== Palladin proximity partners (BioID) in mouse pancreatic fibroblasts ==

A mouse pancreatic fibroblast line (im-PSC-C2) expressed palladin fused to the promiscuous biotin ligase BirA*, which tags proteins within about ten nanometres of the bait. Cells were spread on culture plastic and then given biotin, and biotinylated proteins were captured on streptavidin. The results are compared with cells expressing BirA* alone. Palladin is an actin-crosslinking scaffold found on stress fibres and at integrin adhesions.

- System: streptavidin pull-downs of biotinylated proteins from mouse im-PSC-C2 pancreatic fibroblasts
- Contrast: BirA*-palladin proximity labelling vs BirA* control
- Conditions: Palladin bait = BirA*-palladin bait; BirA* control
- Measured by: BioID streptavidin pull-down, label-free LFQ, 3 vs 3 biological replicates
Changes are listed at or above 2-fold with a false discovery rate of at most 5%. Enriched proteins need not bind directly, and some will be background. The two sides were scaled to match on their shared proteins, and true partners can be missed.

Of 279 proteins tested, 47 were enriched.

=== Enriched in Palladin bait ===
- Palld, Palladin; 21000x, 3/3 agree
- Pdlim1, PDZ and LIM domain protein 1; 150x, 3/3 agree
- Micall2, MICAL-like protein 2; 110x, 3/3 agree
- Pdlim5, PDZ and LIM domain protein 5; 32x, 3/3 agree
- Shroom4, Protein Shroom4; 13x, 3/3 agree
- Lima1, LIM domain and actin-binding protein 1; 9.9x, 3/3 agree
- Luzp1, Leucine zipper protein 1; 9.7x, 3/3 agree
- Zyx, Zyxin; 9.4x, 3/3 agree
- Peak1, Inactive tyrosine-protein kinase PEAK1; 9x, 3/3 agree
- Tjp1, Tight junction protein 1; 5x, 3/3 agree
- Tjp2, Tight junction protein 2; 4.8x, 3/3 agree
- Kank2, KN motif and ankyrin repeat domain-containing protein 2; 4.3x, 3/3 agree
- Flnc, Filamin-C; 3.8x, 3/3 agree
- Flna, Filamin-A; 3.5x, 3/3 agree
- Lpp, Lipoma-preferred partner homolog; 3.1x, 3/3 agree
- Flnb, Filamin-B; 2.9x, 3/3 agree
- Pakap, PALM2-AKAP2 fusion protein; 2.7x, 3/3 agree
- Sipa1, Signal-induced proliferation-associated protein 1; 2.6x, 3/3 agree
- Gigyf2, GRB10-interacting GYF protein 2; 2.6x, 3/3 agree
- Tnrc6b, Trinucleotide repeat-containing gene 6B protein; 2.3x, 3/3 agree
- Elp1, Elongator complex protein 1; 2.3x, 3/3 agree
- Tnks1bp1, 182 kDa tankyrase-1-binding protein; 2.3x, 3/3 agree
- Cttn, Src substrate cortactin; 2.3x, 3/3 agree
- Cobll1, Cordon-bleu protein-like 1; 2.2x, 3/3 agree
- Afdn, Afadin; 2.2x, 3/3 agree
- Erc1, ELKS/Rab6-interacting/CAST family member 1; 2.2x, 3/3 agree
- Dvl2, Segment polarity protein dishevelled homolog DVL-2; 2.1x, 3/3 agree
- Sh3kbp1, SH3 domain-containing kinase-binding protein 1; 2.1x, 3/3 agree

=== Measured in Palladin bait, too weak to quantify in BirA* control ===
- Sipa1l1, Signal-induced proliferation-associated 1-like protein 1; 3/3 replicates
- Mib1, E3 ubiquitin-protein ligase MIB1; 3/3 replicates
- Pdlim7, PDZ and LIM domain protein 7; 3/3 replicates
- Actn1, Alpha-actinin-1; 3/3 replicates
- Lmo7, LIM domain only 7; 3/3 replicates
- Cttnbp2nl, CTTNBP2 N-terminal-like protein; 3/3 replicates
- Synpo, Synaptopodin; 3/3 replicates
- Arhgap21, Rho GTPase-activating protein 21; 3/3 replicates
- Ppp1r18, Phostensin; 3/3 replicates
- Sipa1l3, Signal-induced proliferation-associated 1-like protein 3; 3/3 replicates
- Jcad, Junctional cadherin 5-associated protein; 3/3 replicates
- Cgn, Cingulin; 3/3 replicates
- Vasp, Vasodilator-stimulated phosphoprotein; 3/3 replicates
- Plekhg3, Pleckstrin homology domain-containing family G member 3; 3/3 replicates
- Ppp1r9b, Neurabin-2; 3/3 replicates
- Svil, Supervillin; 3/3 replicates
- Filip1l, Filamin A-interacting protein 1-like; 3/3 replicates
- Eps8, Epidermal growth factor receptor kinase substrate 8; 3/3 replicates
- Zw10, Centromere/kinetochore protein zw10 homolog; 3/3 replicates

Palladin heads the list because it is the bait itself. Prominent enriched neighbours include actin-associated LIM-domain proteins (PDLIM1, PDLIM5, PDLIM7, LIMA1, zyxin, LPP), together with filamins A, B and C and alpha-actinin-1, which fits palladin's place on actin stress fibres. The tight-junction scaffolds ZO-1 and ZO-2 are also enriched.